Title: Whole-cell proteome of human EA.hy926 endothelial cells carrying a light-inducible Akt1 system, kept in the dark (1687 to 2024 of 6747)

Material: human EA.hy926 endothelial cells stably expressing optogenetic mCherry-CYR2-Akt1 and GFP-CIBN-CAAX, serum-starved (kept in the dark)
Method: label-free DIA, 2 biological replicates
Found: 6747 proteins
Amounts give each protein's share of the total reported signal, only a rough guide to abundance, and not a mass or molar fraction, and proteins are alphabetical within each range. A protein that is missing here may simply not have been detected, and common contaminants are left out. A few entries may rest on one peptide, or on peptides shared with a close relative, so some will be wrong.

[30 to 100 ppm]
Mth938 domain-containing protein (AAMDC); L-aminoadipate-semialdehyde dehydrogenase-phosphopantetheinyl transferase (AASDHPPT); ATP-binding cassette sub-family F member 1 (ABCF1); Short/branched chain specific acyl-CoA dehydrogenase, mitochondrial (ACADSB); Acyl-coenzyme A thioesterase 13 (ACOT13); Actin-related protein 10 (ACTR10); Acylphosphatase-1 (ACYP1); Alpha-adducin (ADD1); Adenylosuccinate lyase (ADSL); Aldo-keto reductase family 1 member C3 (AKR1C3); Aldehyde dehydrogenase family 16 member A1 (ALDH16A1); DNA dC->dU-editing enzyme APOBEC-3C (APOBEC3C); ADP-ribosylation factor GTPase-activating protein 1 (ARFGAP1); Rho guanine nucleotide exchange factor 10 (ARHGEF10); ADP-ribosylation factor-like protein 2 (ARL2); ADP-ribosylation factor-like protein 6-interacting protein 1 (ARL6IP1); PRA1 family protein 3 (ARL6IP5); Armadillo repeat-containing X-linked protein 3 (ARMCX3); V-type proton ATPase subunit H (ATP6V1H).
Pre-mRNA-splicing factor SPF27 (BCAS2); Branched-chain-amino-acid aminotransferase, mitochondrial (BCAT2); Dehydrogenase/reductase SDR family member 6 (BDH2); 3'(2'),5'-bisphosphate nucleotidase 1 (BPNT1); Golgi-resident adenosine 3',5'-bisphosphate 3'-phosphatase (BPNT2); Bystin (BYSL); VWFA and cache domain-containing protein 1 (CACHD1); Macrophage-capping protein (CAPG); Caspase-3 (CASP3); Coiled-coil domain-containing protein 6 (CCDC6); Copper chaperone for superoxide dismutase (CCS); CD63 antigen (CD63); SLAM family member 5 (CD84); Cyclin-dependent kinase 4 (CDK4); CUGBP Elav-like family member 1 (CELF1); Centrosomal protein of 170 kDa (CEP170); Chromodomain-helicase-DNA-binding protein 3 (CHD3); Chitinase domain-containing protein 1 (CHID1); Charged multivesicular body protein 1a (CHMP1A).
Charged multivesicular body protein 2a (CHMP2A); Chromatin accessibility complex protein 1 (CHRAC1); Probable cytosolic iron-sulfur protein assembly protein CIAO1 (CIAO1); ATP-dependent clpX-like chaperone, mitochondrial (CLPX); Calponin-3 (CNN3); Cytochrome c oxidase assembly factor 6 homolog (COA6); COP9 signalosome complex subunit 6 (COPS6); Carboxypeptidase A4 (CPA4); Cleavage and polyadenylation specificity factor subunit 2 (CPSF2); CREB-regulated transcription coactivator 1 (CRTC1); Quinone oxidoreductase (CRYZ); Tyrosine-protein kinase CSK (CSK); Cullin-2 (CUL2); CWF19-like protein 1 (CWF19L1); Cytochrome b5 type B (CYB5B); Putative hydrolase DDAH2 (DDAH2); ATP-dependent RNA helicase DDX18 (DDX18); ATP-dependent RNA helicase DDX19A (DDX19A); Deoxyribose-phosphate aldolase (DERA).
Pre-mRNA-splicing factor ATP-dependent RNA helicase DHX16 (DHX16); ATP-dependent RNA helicase DHX30 (DHX30); Putative ATP-dependent RNA helicase DHX57 (DHX57); DnaJ homolog subfamily A member 3, mitochondrial (DNAJA3); DnaJ homolog subfamily C member 10 (DNAJC10); DnaJ homolog subfamily C member 3 (DNAJC3); Aspartyl aminopeptidase (DNPEP); Deoxyhypusine hydroxylase (DOHH); Dipeptidyl peptidase 9 (DPP9); Developmentally-regulated GTP-binding protein 2 (DRG2); tRNA-dihydrouridine(47) synthase [NAD(P)(+)]-like (DUS3L); Dual specificity protein phosphatase 3 (DUSP3); Cytoplasmic dynein 1 light intermediate chain 2 (DYNC1LI2); Probable rRNA-processing protein EBP2 (EBNA1BP2); Eukaryotic translation initiation factor 1A, X-chromosomal (EIF1AX); Translation initiation factor eIF2B subunit alpha (EIF2B1); Translation initiation factor eIF2B subunit beta (EIF2B2); Eukaryotic initiation factor 4A-II (EIF4A2); Zinc phosphodiesterase ELAC protein 2 (ELAC2).
ER membrane protein complex subunit 1 (EMC1); ER membrane protein complex subunit 6 (EMC6); Echinoderm microtubule-associated protein-like 4 (EML4); Alpha-endosulfine (ENSA); Ephrin type-B receptor 2 (EPHB2); EPM2A-interacting protein 1 (EPM2AIP1); General transcription and DNA repair factor IIH helicase subunit XPD (ERCC2); Endoplasmic reticulum-Golgi intermediate compartment protein 3 (ERGIC3); Erlin-1 (ERLIN1); Erlin-2 (ERLIN2); Extended synaptotagmin-2 (ESYT2); Filamin-binding LIM protein 1 (FBLIM1); Squalene synthase (FDFT1); Four and a half LIM domains protein 3 (FHL3); Alpha-ketoglutarate-dependent dioxygenase FTO (FTO); Lysosomal alpha-glucosidase (GAA); Gamma-aminobutyric acid receptor-associated protein-like 2 (GABARAPL2); Polypeptide N-acetylgalactosaminyltransferase 2 (GALNT2); GTPase-activating protein and VPS9 domain-containing protein 1 (GAPVD1).
Transcriptional repressor p66-alpha (GATAD2A); Transcriptional repressor p66-beta (GATAD2B); Glutamine amidotransferase-like class 1 domain-containing protein 3, mitochondrial (GATD3); PDZ domain-containing protein GIPC1 (GIPC1); Guanine nucleotide-binding protein G(i) subunit alpha-3 (GNAI3); Guanine nucleotide-binding protein G(s) subunit alpha isoforms short (GNAS); G-patch domain and KOW motifs-containing protein (GPKOW); COP9 signalosome complex subunit 1 (GPS1); G-rich sequence factor 1 (GRSF1); Glycogen synthase kinase-3 beta (GSK3B); Transcription initiation factor IIA subunit 1 (GTF2A1); General transcription factor 3C polypeptide 4 (GTF3C4); Histone H1.3 (H1-3); Histone H1.4 (H1-4); Histone H2A type 2-C (H2AC20/H2AC18); Hydroxyacylglutathione hydrolase, mitochondrial (HAGH); Histone deacetylase 7 (HDAC7); Hepatocyte growth factor-regulated tyrosine kinase substrate (HGS); Non-histone chromosomal protein HMG-14 (HMGN1).
Hydroxysteroid dehydrogenase-like protein 2 (HSDL2); Basement membrane-specific heparan sulfate proteoglycan core protein (HSPG2); Hyaluronidase-2 (HYAL2); Interleukin-18 (IL18); Importin-4 (IPO4); Probable E3 ubiquitin-protein ligase IRF2BPL (IRF2BPL); IST1 homolog (IST1); Integrin alpha-6 (ITGA6); Integrin alpha-V (ITGAV); Integrin beta-2 (ITGB2/ITGB7); Integrin beta-5 (ITGB5); Isovaleryl-CoA dehydrogenase, mitochondrial (IVD); Kinesin-like protein KIF2A (KIF2A); Kinesin light chain 4 (KLC4); Serine beta-lactamase-like protein LACTB, mitochondrial (LACTB); Ragulator complex protein LAMTOR5 (LAMTOR5); La-related protein 4 (LARP4); Leucine-rich repeat flightless-interacting protein 2 (LRRFIP2); Protein LSM14 homolog A (LSM14A).
U6 snRNA-associated Sm-like protein LSm8 (LSM8); Putative RNA-binding protein Luc7-like 1 (LUC7L); Luc7-like protein 3 (LUC7L3); Leucine zipper protein 1 (LUZP1); Complex III assembly factor LYRM7 (LYRM7); Core histone macro-H2A.2 (MACROH2A2); Membrane-bound acylglycerophosphatidylinositol O-acyltransferase MBOAT7 (MBOAT7); Mini-chromosome maintenance complex-binding protein (MCMBP); Protein MEMO1 (MEMO1); Alpha-1,6-mannosyl-glycoprotein 2-beta-N-acetylglucosaminyltransferase (MGAT2); Glutathione S-transferase 3, mitochondrial (MGST3); Mitotic deacetylase-associated SANT domain protein (MIDEAS); Neprilysin (MME); Double-strand break repair protein MRE11 (MRE11); Large ribosomal subunit protein uL13m (MRPL13); Large ribosomal subunit protein uL18m (MRPL18); Large ribosomal subunit protein bL34m (MRPL34); Large ribosomal subunit protein mL37 (MRPL37); Large ribosomal subunit protein mL39 (MRPL39).
Large ribosomal subunit protein mL43 (MRPL43); Large ribosomal subunit protein mL46 (MRPL46); Large ribosomal subunit protein uL29m (MRPL47); Large ribosomal subunit protein mL50 (MRPL50); Large ribosomal subunit protein mL53 (MRPL53); Large ribosomal subunit protein mL54 (MRPL54); Small ribosomal subunit protein uS2m (MRPS2); Small ribosomal subunit protein bS1m (MRPS28); Small ribosomal subunit protein mS34 (MRPS34); Small ribosomal subunit protein uS5m (MRPS5); Small ribosomal subunit protein bS6m (MRPS6); DNA mismatch repair protein Msh2 (MSH2); ATP synthase F(0) complex subunit a (MT-ATP6); Metallothionein-2 (MT2A); Diphosphomevalonate decarboxylase (MVD); Myelin expression factor 2 (MYEF2); Condensin complex subunit 3 (NCAPG); NADH dehydrogenase [ubiquinone] 1 alpha subcomplex subunit 13 (NDUFA13); NADH dehydrogenase [ubiquinone] 1 alpha subcomplex subunit 9, mitochondrial (NDUFA9).
NADH dehydrogenase [ubiquinone] 1 beta subcomplex subunit 1 (NDUFB1); NADH dehydrogenase [ubiquinone] 1 beta subcomplex subunit 11, mitochondrial (NDUFB11); NADH dehydrogenase [ubiquinone] iron-sulfur protein 7, mitochondrial (NDUFS7); Neudesin (NENF); NHL repeat-containing protein 2 (NHLRC2); Neurolysin, mitochondrial (NLN); 60S ribosomal export protein NMD3 (NMD3); N-myc-interactor (NMI); Nucleolar complex protein 2 homolog (NOC2L); Polynucleotide 5'-hydroxyl-kinase NOL9 (NOL9); Nuclear receptor-binding protein (NRBP1); Nardilysin (NRDC); N-terminal Xaa-Pro-Lys N-methyltransferase 1 (NTMT1); NudC domain-containing protein 1 (NUDCD1); Oxidized purine nucleoside triphosphate hydrolase (NUDT1); Diphosphoinositol polyphosphate phosphohydrolase 3-beta (NUDT11); Diphosphoinositol polyphosphate phosphohydrolase 2 (NUDT4); Numb-like protein (NUMBL); Nuclear pore complex protein Nup107 (NUP107).
Nuclear pore complex protein Nup205 (NUP205); Nucleoporin Nup43 (NUP43); 2-oxoglutarate dehydrogenase complex component E1 (OGDH); Oligosaccharyltransferase complex subunit OSTC (OSTC); Palmdelphin (PALMD); Prenylcysteine oxidase 1 (PCYOX1); Programmed cell death protein 10 (PDCD10); Programmed cell death protein 4 (PDCD4); 2',5'-phosphodiesterase 12 (PDE12); PDZ and LIM domain protein 2 (PDLIM2); Phosphatidylinositol 4-phosphate 3-kinase C2 domain-containing subunit alpha (PIK3C2A); Phosphatidylinositol 5-phosphate 4-kinase type-2 gamma (PIP4K2C); Putative PIP5K1A and PSMD4-like protein (PIPSL); 1-phosphatidylinositol 4,5-bisphosphate phosphodiesterase beta-4 (PLCB4); Procollagen-lysine,2-oxoglutarate 5-dioxygenase 1 (PLOD1); Xaa-Arg dipeptidase (PM20D2); Polymerase delta-interacting protein 2 (POLDIP2); DNA-directed RNA polymerases I and III subunit RPAC1 (POLR1C); DNA-directed RNA polymerase II subunit RPB1 (POLR2A).
DNA-directed RNA polymerase II subunit RPB3 (POLR2C); DNA-directed RNA polymerases I, II, and III subunit RPABC2 (POLR2F); Serum paraoxonase/arylesterase 2 (PON2); Phosphopantothenate--cysteine ligase (PPCS); Liprin-alpha-3 (PPFIA3); Liprin-beta-1 (PPFIBP1); Peptidyl-prolyl cis-trans isomerase D (PPID); Peptidyl-prolyl cis-trans isomerase H (PPIH); Serine/threonine-protein phosphatase PP1-gamma catalytic subunit (PPP1CC); Protein phosphatase 1 regulatory subunit 14B (PPP1R14B); Palmitoyl-protein thioesterase 1 (PPT1); Major prion protein (PRNP); U4/U6 small nuclear ribonucleoprotein Prp31 (PRPF31); PC4 and SFRS1-interacting protein (PSIP1); Proteasome subunit beta type-9 (PSMB9); 26S proteasome non-ATPase regulatory subunit 9 (PSMD9); PSME3-interacting protein (PSME3IP1); Peptidyl-tRNA hydrolase 2, mitochondrial (PTRH2); Putative peptidyl-tRNA hydrolase PTRHD1 (PTRHD1).
Pseudouridine-5'-phosphatase (PUDP); Periodic tryptophan protein 1 homolog (PWP1); Pyrroline-5-carboxylate reductase 3 (PYCR3); Queuine tRNA-ribosyltransferase catalytic subunit 1 (QTRT1); Ras-related protein Rab-3D (RAB3D); Rab3 GTPase-activating protein non-catalytic subunit (RAB3GAP2); mRNA export factor RAE1 (RAE1); Ras-related protein Ral-B (RALB); Ran-binding protein 3 (RANBP3); RNA binding protein fox-1 homolog 2 (RBFOX2); RNA-binding protein 10 (RBM10); Retinol dehydrogenase 11 (RDH11); Receptor expression-enhancing protein 5 (REEP5); Ribosomal oxygenase 2 (RIOX2); E3 ubiquitin-protein ligase RNF114 (RNF114); E3 ubiquitin-protein ligase RNF181 (RNF181); mRNA cap guanine-N(7) methyltransferase (RNMT); RNA-binding protein RO60 (RO60); Rho-associated protein kinase 2 (ROCK2).
Reactive oxygen species modulator 1 (ROMO1); Ribosomal protein eL42-like (RPL36AL); Small ribosomal subunit protein eS27 (RPS27); Ribosomal protein S6 kinase alpha-3 (RPS6KA3); Reticulon-3 (RTN3); RWD domain-containing protein 1 (RWDD1); SAP30-binding protein (SAP30BP); U4/U6.U5 tri-snRNP-associated protein 1 (SART1); Retinoid-inducible serine carboxypeptidase (SCPEP1); Protein transport protein Sec16A (SEC16A); Protein transport protein Sec61 subunit alpha isoform 1 (SEC61A1); Splicing factor 3B subunit 5 (SF3B5); SHC-transforming protein 1 (SHC1); Monocarboxylate transporter 4 (SLC16A3); Tricarboxylate transport protein, mitochondrial (SLC25A1); Mitochondrial glutamate carrier 1 (SLC25A22); ADP/ATP translocase 3 (SLC25A6); Solute carrier family 49 member 4 (SLC49A4); Schlafen family member 5 (SLFN5).
STE20-like serine/threonine-protein kinase (SLK); Mothers against decapentaplegic homolog 1 (SMAD1); Mothers against decapentaplegic homolog 2 (SMAD2); SWI/SNF-related matrix-associated actin-dependent regulator of chromatin subfamily A member 1 (SMARCA1); SWI/SNF complex subunit SMARCC1 (SMARCC1); SWI/SNF complex subunit SMARCC2 (SMARCC2); SWI/SNF-related matrix-associated actin-dependent regulator of chromatin subfamily E member 1 (SMARCE1); Structural maintenance of chromosomes protein 3 (SMC3); Structural maintenance of chromosomes protein 4 (SMC4); WD40 repeat-containing protein SMU1 (SMU1); Alpha-synuclein (SNCA); U2 small nuclear ribonucleoprotein B'' (SNRPB2); Nuclear autoantigen Sp-100 (SP100); Sperm-associated antigen 7 (SPAG7); Signal peptidase complex subunit 1 (SPCS1); Serine palmitoyltransferase 2 (SPTLC2); Signal recognition particle subunit SRP54 (SRP54); Signal recognition particle receptor subunit alpha (SRPRA); Signal recognition particle receptor subunit beta (SRPRB).
Translocon-associated protein subunit alpha (SSR1); Stimulator of interferon genes protein (STING1); Serine/threonine-protein kinase 24 (STK24); Striatin-3 (STRN3); SUN domain-containing protein 2 (SUN2); Synaptophysin-like protein 1 (SYPL1); Phosphatidate cytidylyltransferase, mitochondrial (TAMM41); TBC1 domain family member 15 (TBC1D15); TBC1 domain family member 4 (TBC1D4); TBC1 domain family member 5 (TBC1D5); Transcription elongation factor A protein 2 (TCEA2); Thrombomodulin (THBD); THO complex subunit 6 (THOC6); Thymocyte nuclear protein 1 (THYN1); Mitochondrial import inner membrane translocase subunit TIM50 (TIMM50); Mitochondrial import inner membrane translocase subunit Tim8 A (TIMM8A); Tight junction protein 1 (TJP1); Transmembrane 9 superfamily member 2 (TM9SF2); Transmembrane emp24 domain-containing protein 5 (TMED5).
Tensin-3 (TNS3); Tripartite motif-containing protein 3 (TRIM3); Pachytene checkpoint protein 2 homolog (TRIP13); Tubulin gamma-2 chain (TUBG2); Alpha-taxilin (TXLNA); Ubiquitin-conjugating enzyme E2 A (UBE2A); Ubiquilin-1 (UBQLN1); Putative E3 ubiquitin-protein ligase UBR7 (UBR7); Nucleolar transcription factor 1 (UBTF); UBX domain-containing protein 4 (UBXN4); Ubiquitin carboxyl-terminal hydrolase isozyme L3 (UCHL3); Regulator of nonsense transcripts 2 (UPF2); Cytochrome b-c1 complex subunit 7 (UQCRB); Ubiquitin carboxyl-terminal hydrolase 15 (USP15); Utrophin (UTRN); Vacuolar protein sorting-associated protein 4A (VPS4A); Vacuolar protein sorting-associated protein 4B (VPS4B); Putative WAS protein family homolog 3 (WASH3P/WASH2P); WW domain-binding protein 11 (WBP11).
WD repeat and HMG-box DNA-binding protein 1 (WDHD1); Ribosome biogenesis protein WDR12 (WDR12); WD repeat-containing protein 18 (WDR18); WD repeat-containing protein 82 (WDR82); WAS/WASL-interacting protein family member 2 (WIPF2); Exportin-7 (XPO7); DNA repair protein XRCC1 (XRCC1); Tyrosine--tRNA ligase, mitochondrial (YARS2); Tyrosine-protein kinase Yes (YES1); YTH domain-containing family protein 1 (YTHDF1); YTH domain-containing family protein 3 (YTHDF3); Zinc finger CCCH-type antiviral protein 1 (ZC3HAV1); Zinc finger protein-like 1 (ZFPL1); DBIRD complex subunit ZNF326 (ZNF326); Zinc finger protein 428 (ZNF428).